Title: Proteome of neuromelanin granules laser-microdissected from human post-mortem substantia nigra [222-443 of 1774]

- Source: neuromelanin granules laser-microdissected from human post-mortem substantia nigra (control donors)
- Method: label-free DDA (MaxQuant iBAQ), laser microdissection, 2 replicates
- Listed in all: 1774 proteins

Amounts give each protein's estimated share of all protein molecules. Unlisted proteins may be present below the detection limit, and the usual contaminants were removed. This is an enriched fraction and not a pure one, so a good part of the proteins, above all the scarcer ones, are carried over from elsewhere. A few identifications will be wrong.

Gene name	Accession	Description	Share (%)	Detected in	Known location
SSBP1	Q04837	Single-stranded DNA-binding protein, mitochondrial	0.092	2/2	mitochondrion
RPL8	P62917	Large ribosomal subunit protein uL2	0.092	2/2	cytoplasm
PPP3CA	Q08209	Protein phosphatase 3 catalytic subunit alpha	0.092	2/2	cytoplasm and cell membrane
DARS1	P14868	Aspartate--tRNA ligase, cytoplasmic	0.091	2/2	cytoplasm and cytosol
PCBP2	Q15366	Poly(rC)-binding protein 2	0.091	2/2	nucleus and cytoplasm
CD9	P21926	CD9 antigen	0.09	2/2	cell membrane and membrane
SLC1A3	P43003	Excitatory amino acid transporter 1	0.09	2/2	cell membrane
ARHGDIA	P52565	Rho GDP-dissociation inhibitor 1	0.09	2/2	cytoplasm
CBR1	P16152	Carbonyl reductase [NADPH] 1	0.089	2/2	cytoplasm
CPLX2	Q6PUV4	Complexin-2	0.089	2/2	cytoplasm and cytosol
UQCRFS1/UQCRFS1P1	P47985	Cytochrome b-c1 complex subunit Rieske, mitochondrial	0.089	2/2	mitochondrion
ST13/ST13P5/ST13P4	P50502	Hsc70-interacting protein	0.089	2/2	cytoplasm
RPL11	P62913	Large ribosomal subunit protein uL5	0.089	2/2	nucleus and nucleolus
TKT	P29401	Transketolase	0.086	2/2	
MGST3	O14880	Glutathione S-transferase 3, mitochondrial	0.086	2/2	mitochondrion
RPL18A	Q02543	Large ribosomal subunit protein eL20	0.085	2/2	cytoplasm
RAN	P62826	GTP-binding nuclear protein Ran	0.084	2/2	nucleus and cytoplasm
ALDH6A1	Q02252	Methylmalonate-semialdehyde/malonate-semialdehyde dehydrogenase [acylating], mitochondrial	0.084	2/2	mitochondrion
RPS3A	P61247	Small ribosomal subunit protein eS1	0.084	2/2	cytoplasm and nucleus
RPL10A	P62906	Large ribosomal subunit protein uL1	0.084	2/2	cytoplasm
GNAI2	P04899	Guanine nucleotide-binding protein G(i) subunit alpha-2	0.083	2/2	cytoplasm and cytoskeleton
RPS17	P08708	Small ribosomal subunit protein eS17	0.083	2/2	cytoplasm and nucleus
RPS11	P62280	Small ribosomal subunit protein uS17	0.083	2/2	cytoplasm and nucleus
ANXA5	P08758	Annexin A5	0.082	2/2	
UQCRB	P14927	Cytochrome b-c1 complex subunit 7	0.082	2/2	mitochondrion
NEDD8	Q15843	Ubiquitin-like protein NEDD8	0.082	2/2	nucleus
FKBP1A	P62942	Peptidyl-prolyl cis-trans isomerase FKBP1A	0.081	1/2	cytoplasm and cytosol
ATP1A2	P50993	Sodium/potassium-transporting ATPase subunit alpha-2	0.081	2/2	membrane and cell membrane
RPL9	P32969	Large ribosomal subunit protein uL6	0.081	2/2	cytoplasm
RPS4X	P62701	Small ribosomal subunit protein eS4, X isoform	0.08	2/2	cytoplasm and nucleus
RPL4	P36578	Large ribosomal subunit protein uL4	0.08	2/2	cytoplasm
CALR	P27797	Calreticulin	0.08	2/2	endoplasmic reticulum and cytoplasm
RPL15	P61313	Large ribosomal subunit protein eL15	0.078	2/2	cytoplasm
RACK1	P63244	Small ribosomal subunit protein RACK1	0.078	2/2	cell membrane and cytoplasm
RPL36	Q9Y3U8	Large ribosomal subunit protein eL36	0.078	2/2	cytoplasm and cytosol
IGHG1	P01857	Immunoglobulin heavy constant gamma 1	0.077	2/2	secreted and cell membrane
RPL5	P46777	Large ribosomal subunit protein uL18	0.077	2/2	cytoplasm and nucleus
PDHB	P11177	Pyruvate dehydrogenase E1 component subunit beta, mitochondrial	0.077	2/2	mitochondrion
SUCLA2	Q9P2R7	Succinate--CoA ligase [ADP-forming] subunit beta, mitochondrial	0.076	2/2	mitochondrion
ATP5PF	P18859	ATP synthase peripheral stalk subunit F6, mitochondrial	0.076	2/2	mitochondrion
TH	P07101	Tyrosine 3-monooxygenase	0.075	2/2	cytoplasm and perinuclear region
LANCL1	O43813	Glutathione S-transferase LANCL1	0.075	2/2	cytoplasm and cell membrane
PSAT1	Q9Y617	Phosphoserine aminotransferase	0.075	2/2	
RPS12	P25398	Small ribosomal subunit protein eS12	0.074	2/2	cytoplasm and nucleus
ATP6V1B2	P21281	V-type proton ATPase subunit B, brain isoform	0.074	2/2	apical cell membrane and melanosome
UQCRC2	P22695	Cytochrome b-c1 complex subunit 2, mitochondrial	0.074	2/2	mitochondrion
GNG7	O60262	Guanine nucleotide-binding protein G(I)/G(S)/G(O) subunit gamma-7	0.074	1/2	cell membrane
GPI	P06744	Glucose-6-phosphate isomerase	0.073	2/2	cytoplasm and secreted
NPM1	P06748	Nucleophosmin	0.073	2/2	nucleus and nucleolus
ACP1	P24666	Low molecular weight phosphotyrosine protein phosphatase	0.072	2/2	cytoplasm
FHL1	Q13642	Four and a half LIM domains protein 1	0.071	2/2	cytoplasm and nucleus
YWHAQ	P27348	14-3-3 protein theta	0.071	2/2	cytoplasm
TUBB	P07437	Tubulin beta chain	0.071	2/2	cytoplasm and cytoskeleton
PCMT1	P22061	Protein-L-isoaspartate(D-aspartate) O-methyltransferase	0.07	2/2	cytoplasm and cytosol
CTSZ	Q9UBR2	Cathepsin Z	0.069	2/2	lysosome
RAP1B/RAP1A/RAP1BL	P61224	Ras-related protein Rap-1b	0.068	2/2	cell membrane and cytoplasm
RPL28	P46779	Large ribosomal subunit protein eL28	0.067	2/2	cytoplasm
TXN	P10599	Thioredoxin	0.067	2/2	nucleus and cytoplasm
RPS23	P62266	Small ribosomal subunit protein uS12	0.066	2/2	cytoplasm and cytosol
AKR1B1	P15121	Aldo-keto reductase family 1 member B1	0.066	2/2	cytoplasm
RAB5C	P51148	Ras-related protein Rab-5C	0.066	2/2	cell membrane and early endosome membrane
GSN	P06396	Gelsolin	0.066	2/2	cytoplasm and cytoskeleton
SYNGR1	O43759	Synaptogyrin-1	0.065	2/2	cytoplasmic vesicle and secretory vesicle
DLST	P36957	Dihydrolipoyllysine-residue succinyltransferase component of 2-oxoglutarate dehydrogenase complex, mitochondrial	0.065	2/2	mitochondrion and nucleus
CCT8	P50990	T-complex protein 1 subunit theta	0.064	2/2	cytoplasm and cytoskeleton
ACAT1	P24752	Acetyl-CoA acetyltransferase, mitochondrial	0.063	2/2	mitochondrion
CLTC	Q00610	Clathrin heavy chain 1	0.063	2/2	cytoplasmic vesicle membrane and membrane
ARL8B	Q9NVJ2	ADP-ribosylation factor-like protein 8B	0.063	2/2	late endosome membrane and lysosome
SNRPD1	P62314	Small nuclear ribonucleoprotein Sm D1	0.063	2/2	cytoplasm and cytosol
MAP1B	P46821	Microtubule-associated protein 1B	0.063	2/2	cytoplasm and cytoskeleton
SUB1	P53999	Activated RNA polymerase II transcriptional coactivator p15	0.062	2/2	nucleus
SPTAN1	A0A0D9SF54	Spectrin alpha chain, non-erythrocytic 1	0.062	2/2	
MAP2	P11137	Microtubule-associated protein 2	0.061	2/2	cytoplasm and cytoskeleton
GLUL	P15104	Glutamine synthetase	0.061	2/2	cytoplasm and cytosol
ABAT	P80404	4-aminobutyrate aminotransferase, mitochondrial	0.061	2/2	mitochondrion
SCRN1	Q12765	Secernin-1	0.06	2/2	cytoplasm
RTL8C/RTL8B/RTL8A	A6ZKI3	Retrotransposon Gag-like protein 8C	0.06	2/2	
SFXN1	Q9H9B4	Sideroflexin-1	0.06	2/2	mitochondrion
NDUFV1	P49821	NADH dehydrogenase [ubiquinone] flavoprotein 1, mitochondrial	0.06	2/2	mitochondrion
EIF5A	P63241	Eukaryotic translation initiation factor 5A-1	0.06	2/2	cytoplasm and nucleus
GM2A	P17900	Ganglioside GM2 activator	0.059	2/2	lysosome
CNDP2	Q96KP4	Cytosolic non-specific dipeptidase	0.059	2/2	cytoplasm
HADHA	P40939	Trifunctional enzyme subunit alpha, mitochondrial	0.058	2/2	mitochondrion
SLC25A3	Q00325	Solute carrier family 25 member 3	0.058	2/2	mitochondrion
CCT6A	P40227	T-complex protein 1 subunit zeta	0.058	2/2	cytoplasm
DNM1	Q05193	Dynamin-1	0.057	2/2	cell membrane and membrane
CAMK2A	Q9UQM7	Calcium/calmodulin-dependent protein kinase type II subunit alpha	0.057	2/2	synapse and postsynaptic density
NEFH	P12036	Neurofilament heavy polypeptide	0.057	2/2	cytoplasm and cytoskeleton
PDHA1	P08559	Pyruvate dehydrogenase E1 component subunit alpha, somatic form, mitochondrial	0.056	2/2	mitochondrion
ARPC4	P59998	Actin-related protein 2/3 complex subunit 4	0.056	2/2	cytoplasm and cytoskeleton
NAPB	Q9H115	Beta-soluble NSF attachment protein	0.056	2/2	membrane
NDUFS5	O43920	NADH dehydrogenase [ubiquinone] iron-sulfur protein 5	0.056	2/2	mitochondrion
HP/HPR	P00738	Haptoglobin	0.056	2/2	secreted
SYT1	P21579	Synaptotagmin-1	0.056	2/2	cytoplasmic vesicle and secretory vesicle membrane
NDUFA5	Q16718	NADH dehydrogenase [ubiquinone] 1 alpha subcomplex subunit 5	0.056	2/2	mitochondrion
EEF1D	P29692	Elongation factor 1-delta	0.056	2/2	nucleus
AQP4	P55087	Aquaporin-4	0.056	2/2	cell membrane and basolateral cell membrane
SNCG	O76070	Gamma-synuclein	0.055	2/2	cytoplasm and perinuclear region
ATP6V1E1	P36543	V-type proton ATPase subunit E 1	0.055	2/2	apical cell membrane and cytoplasmic vesicle
HNRNPK	P61978	Heterogeneous nuclear ribonucleoprotein K	0.055	2/2	cytoplasm and nucleus
RAB2A	P61019	Ras-related protein Rab-2A	0.055	2/2	endoplasmic reticulum and melanosome
DCXR	Q7Z4W1	L-xylulose reductase	0.054	2/2	membrane
RPL3	P39023	Large ribosomal subunit protein uL3	0.054	2/2	nucleus and nucleolus
PRCP	P42785	Lysosomal Pro-X carboxypeptidase	0.054	2/2	lysosome
GDAP1	Q8TB36	Ganglioside-induced differentiation-associated protein 1	0.054	2/2	mitochondrion and cytoplasm
MAPK1	P28482	Mitogen-activated protein kinase 1	0.054	2/2	cytoplasm and cytoskeleton
SLC1A2	P43004	Excitatory amino acid transporter 2	0.053	2/2	cell membrane
PFKM	P08237	ATP-dependent 6-phosphofructokinase, muscle type	0.053	2/2	cytoplasm
AK1	P00568	Adenylate kinase isoenzyme 1	0.053	2/2	cytoplasm
HSPA12A	O43301	Heat shock 70 kDa protein 12A	0.053	2/2	cytoplasm and nucleus
HMGB1	P09429	High mobility group protein B1	0.052	2/2	nucleus and chromosome
ALDH4A1	P30038	Delta-1-pyrroline-5-carboxylate dehydrogenase, mitochondrial	0.052	2/2	mitochondrion
MAP7D2	Q96T17	MAP7 domain-containing protein 2	0.052	2/2	cytoplasm and cytoskeleton
GPM6A	P51674	Neuronal membrane glycoprotein M6-a	0.051	2/2	cell membrane and cell projection
DLAT	P10515	Dihydrolipoyllysine-residue acetyltransferase component of pyruvate dehydrogenase complex, mitochondrial	0.051	2/2	mitochondrion
CUTA	O60888	Protein CutA	0.051	2/2	
PLLP	Q9Y342	Plasmolipin	0.051	2/2	cell membrane and myelin membrane
DPYSL3	Q14195	Dihydropyrimidinase-related protein 3	0.05	2/2	cytoplasm and cell projection
NDUFA10	O95299	NADH dehydrogenase [ubiquinone] 1 alpha subcomplex subunit 10, mitochondrial	0.05	2/2	mitochondrion
PEA15	Q15121	Astrocytic phosphoprotein PEA-15	0.05	2/2	cytoplasm
DSTN	P60981	Destrin	0.05	2/2	
SNX3	O60493	Sorting nexin-3	0.05	2/2	early endosome and cytoplasmic vesicle
RAB10	P61026	Ras-related protein Rab-10	0.05	2/2	cytoplasmic vesicle membrane and Golgi
IDH3A	P50213	Isocitrate dehydrogenase [NAD] subunit alpha, mitochondrial	0.049	2/2	mitochondrion
NDUFS3	O75489	NADH dehydrogenase [ubiquinone] iron-sulfur protein 3, mitochondrial	0.049	2/2	mitochondrion
HNRNPD	Q14103	Heterogeneous nuclear ribonucleoprotein D0	0.048	2/2	nucleus and cytoplasm
CST3	P01034	Cystatin-C	0.047	2/2	secreted
PACSIN1	Q9BY11	Protein kinase C and casein kinase substrate in neurons protein 1	0.047	2/2	cytoplasm and cell projection
NPEPPS	P55786	Puromycin-sensitive aminopeptidase	0.046	2/2	cytoplasm and cytosol
SH3GL2	Q99962	Endophilin-A1	0.046	2/2	cytoplasm and membrane
NDUFB3	O43676	NADH dehydrogenase [ubiquinone] 1 beta subcomplex subunit 3	0.046	2/2	mitochondrion
APMAP	Q9HDC9	Adipocyte plasma membrane-associated protein	0.046	2/2	membrane
NDUFA2	O43678	NADH dehydrogenase [ubiquinone] 1 alpha subcomplex subunit 2	0.046	2/2	mitochondrion
MSN	P26038	Moesin	0.046	2/2	cell membrane and cytoplasm
CNRIP1	Q96F85	CB1 cannabinoid receptor-interacting protein 1	0.046	2/2	
RAB1B/RAB1C	Q9H0U4	Ras-related protein Rab-1B	0.046	2/2	cytoplasm and membrane
IMMT	Q16891	MICOS complex subunit MIC60	0.045	2/2	mitochondrion
RPL24	P83731	Large ribosomal subunit protein eL24	0.045	2/2	cytoplasm
SRSF3	P84103	Serine/arginine-rich splicing factor 3	0.045	2/2	nucleus and cytoplasm
HSPB1	P04792	Heat shock protein beta-1	0.045	2/2	cytoplasm and nucleus
CRIP2	P52943	Cysteine-rich protein 2	0.045	2/2	
ATP6V0D1	P61421	V-type proton ATPase subunit d 1	0.045	2/2	membrane and lysosome
CHCHD3	Q9NX63	MICOS complex subunit MIC19	0.045	2/2	mitochondrion and cytoplasm
CSRP1	P21291	Cysteine and glycine-rich protein 1	0.045	2/2	nucleus
VIM	P08670	Vimentin	0.045	2/2	cytoplasm and cytoskeleton
HAPLN2	Q9GZV7	Hyaluronan and proteoglycan link protein 2	0.043	2/2	secreted and extracellular space
UBA1	P22314	Ubiquitin-like modifier-activating enzyme 1	0.043	2/2	cytoplasm and mitochondrion
GATD3	P0DPI2	Glutamine amidotransferase-like class 1 domain-containing protein 3, mitochondrial	0.043	2/2	mitochondrion
SNAP91	O60641	Clathrin coat assembly protein AP180	0.043	2/2	cell membrane and membrane
RHOA/RHOC	P61586	Transforming protein RhoA	0.042	2/2	cell membrane and cytoplasm
ACOT7	O00154	Cytosolic acyl coenzyme A thioester hydrolase	0.042	2/2	cytoplasm and cytosol
DYNLRB1/DYNLRB2	Q9NP97	Dynein light chain roadblock-type 1	0.042	2/2	cytoplasm and cytoskeleton
COX7A2L	O14548	Cytochrome c oxidase subunit 7A2-like, mitochondrial	0.042	2/2	mitochondrion
MAOB	P27338	Amine oxidase [flavin-containing] B	0.042	2/2	mitochondrion
SLC2A13	Q96QE2	Proton myo-inositol cotransporter	0.042	2/2	cell membrane
OAT	P04181	Ornithine aminotransferase, mitochondrial	0.042	2/2	mitochondrion
PHGDH	O43175	D-3-phosphoglycerate dehydrogenase	0.042	2/2	
AP2B1	P63010	AP-2 complex subunit beta	0.042	2/2	cell membrane and membrane
SPTBN1	Q01082	Spectrin beta chain, non-erythrocytic 1	0.041	2/2	cytoplasm and cytoskeleton
GSTM3	P21266	Glutathione S-transferase Mu 3	0.041	2/2	cytoplasm
CCT7	Q99832	T-complex protein 1 subunit eta	0.041	2/2	cytoplasm
NDRG2	Q9UN36	Protein NDRG2	0.041	2/2	cytoplasm and perinuclear region
ATP6V1A	P38606	V-type proton ATPase catalytic subunit A	0.041	2/2	cytoplasm and cytosol
CISD2	Q8N5K1	CDGSH iron-sulfur domain-containing protein 2	0.041	2/2	endoplasmic reticulum and mitochondrion
DPP7	Q9UHL4	Dipeptidyl peptidase 2	0.04	2/2	lysosome and cytoplasmic vesicle
ATP5PB	P24539	ATP synthase peripheral stalk subunit b, mitochondrial	0.04	2/2	mitochondrion
FKBP2	P26885	Peptidyl-prolyl cis-trans isomerase FKBP2	0.039	2/2	endoplasmic reticulum
ADD1	P35611	Alpha-adducin	0.039	2/2	cytoplasm and cytoskeleton
EIF4A1	P60842	Eukaryotic initiation factor 4A-I	0.039	2/2	cytoplasm and perinuclear region
DCTN2	Q13561	Dynactin subunit 2	0.039	2/2	cytoplasm and cytoskeleton
SVIP	Q8NHG7	Small VCP/p97-interacting protein	0.039	2/2	membrane and smooth endoplasmic reticulum membrane
PPIB	P23284	Peptidyl-prolyl cis-trans isomerase B	0.039	2/2	virion and endoplasmic reticulum
RPL21	P46778	Large ribosomal subunit protein eL21	0.039	2/2	cytoplasm and cytosol
NDUFB1	O75438	NADH dehydrogenase [ubiquinone] 1 beta subcomplex subunit 1	0.039	2/2	mitochondrion
DDAH1	O94760	N(G),N(G)-dimethylarginine dimethylaminohydrolase 1	0.038	2/2	
TXNL1	O43396	Thioredoxin-like protein 1	0.038	2/2	cytoplasm and nucleus
PRAF2	O60831	PRA1 family protein 2	0.038	2/2	endosome membrane
UQCR10	Q9UDW1	Cytochrome b-c1 complex subunit 9	0.038	2/2	mitochondrion
ALDH5A1	P51649	Succinate-semialdehyde dehydrogenase, mitochondrial	0.038	2/2	mitochondrion
RPL38	P63173	Large ribosomal subunit protein eL38	0.038	2/2	cytoplasm
STX7	O15400	Syntaxin-7	0.038	2/2	early endosome membrane
SEPTIN2	Q15019	Septin-2	0.038	2/2	cytoplasm and cytoskeleton
ARL6IP5	O75915	PRA1 family protein 3	0.038	2/2	endoplasmic reticulum and cell membrane
GPM6B	Q13491	Neuronal membrane glycoprotein M6-b	0.038	2/2	cell membrane
RTN4	Q9NQC3	Reticulon-4	0.038	2/2	endoplasmic reticulum and cell membrane
SEPTIN7	Q16181	Septin-7	0.038	2/2	cytoplasm and chromosome
SLC6A11	P48066	Sodium- and chloride-dependent GABA transporter 3	0.037	2/2	cell membrane
RPL19	P84098	Large ribosomal subunit protein eL19	0.037	2/2	cytoplasm
PRXL2A	Q9BRX8	Peroxiredoxin-like 2A	0.037	2/2	cytoplasm and secreted
SERPINA3	P01011	Alpha-1-antichymotrypsin	0.037	2/2	secreted
UQCRQ	O14949	Cytochrome b-c1 complex subunit 8	0.037	2/2	mitochondrion
NDUFS1	P28331	NADH-ubiquinone oxidoreductase 75 kDa subunit, mitochondrial	0.037	2/2	mitochondrion
SLC25A12	O75746	Electrogenic aspartate/glutamate antiporter SLC25A12, mitochondrial	0.036	2/2	mitochondrion
AUH	Q13825	Methylglutaconyl-CoA hydratase, mitochondrial	0.036	2/2	mitochondrion
CAP1	Q01518	Adenylyl cyclase-associated protein 1	0.036	2/2	cell membrane
RPS24	P62847	Small ribosomal subunit protein eS24	0.036	2/2	cytoplasm and nucleus
SYN1	P17600	Synapsin-1	0.036	2/2	synapse and Golgi
IGHA1	P01876	Immunoglobulin heavy constant alpha 1	0.036	2/2	secreted and cell membrane
GLO1	Q04760	Lactoylglutathione lyase	0.036	2/2	
PCYOX1	Q9UHG3	Prenylcysteine oxidase 1	0.036	2/2	lysosome
TUBB3	Q13509	Tubulin beta-3 chain	0.035	2/2	cytoplasm and cytoskeleton
ACTR1A	P61163	Alpha-centractin	0.035	2/2	cytoplasm and cytoskeleton
PPP1R1B	Q9UD71	Protein phosphatase 1 regulatory subunit 1B	0.035	2/2	cytoplasm
PGD	P52209	6-phosphogluconate dehydrogenase, decarboxylating	0.034	2/2	cytoplasm
PLRG1	O43660	Pleiotropic regulator 1	0.034	1/2	nucleus
SYN2	Q92777	Synapsin-2	0.034	2/2	synapse
NCL	P19338	Nucleolin	0.034	2/2	nucleus and nucleolus
RPL35A	P18077	Large ribosomal subunit protein eL33	0.034	2/2	cytoplasm
PDYN	P01213	Proenkephalin-B	0.034	2/2	secreted
ALDH9A1	P49189	4-trimethylaminobutyraldehyde dehydrogenase	0.034	2/2	cytoplasm and cytosol
TPP1	O14773	Tripeptidyl-peptidase 1	0.033	2/2	lysosome and melanosome
SRI	P30626	Sorcin	0.033	2/2	cytoplasm and sarcoplasmic reticulum membrane
CLTA	P09496	Clathrin light chain A	0.033	2/2	cytoplasmic vesicle membrane and membrane
SERPINA1	P01009	Alpha-1-antitrypsin	0.033	2/2	secreted and endoplasmic reticulum
DLD	P09622	Dihydrolipoyl dehydrogenase, mitochondrial	0.033	2/2	mitochondrion and nucleus
SUCLG1	P53597	Succinate--CoA ligase [ADP/GDP-forming] subunit alpha, mitochondrial	0.033	2/2	mitochondrion
BTF3	P20290	Transcription factor BTF3	0.033	2/2	cytoplasm and nucleus
CTSL	P07711	Procathepsin L	0.033	2/2	lysosome and apical cell membrane
SCG2	P13521	Secretogranin-2	0.033	2/2	secreted
RUFY3	Q7L099	Protein RUFY3	0.033	2/2	cytoplasm and endomembrane system
CORO2B	Q9UQ03	Coronin-2B	0.032	2/2	cytoplasm and cytoskeleton
IDH2	P48735	Isocitrate dehydrogenase [NADP], mitochondrial	0.032	2/2	mitochondrion